Title: APOO – apolipoprotein O in Equus caballus

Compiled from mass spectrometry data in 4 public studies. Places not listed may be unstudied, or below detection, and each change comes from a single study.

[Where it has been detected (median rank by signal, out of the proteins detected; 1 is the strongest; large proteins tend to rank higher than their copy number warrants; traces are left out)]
right ventricle — no. 480 of 4600 (1 study)
left ventricle — no. 670 of 3600 (2 studies, 420 to 930)
left atrium — no. 720 of 3100 (3 studies, 480 to 980)
right atrium — no. 810 of 3900 (2 studies, 510 to 1100)
superficial digital flexor tendon — no. 1100 of 4600 (1 study)
deep digital flexor tendon — no. 1100 of 3900 (1 study)
common digital extensor tendon — no. 1200 of 3800 (1 study)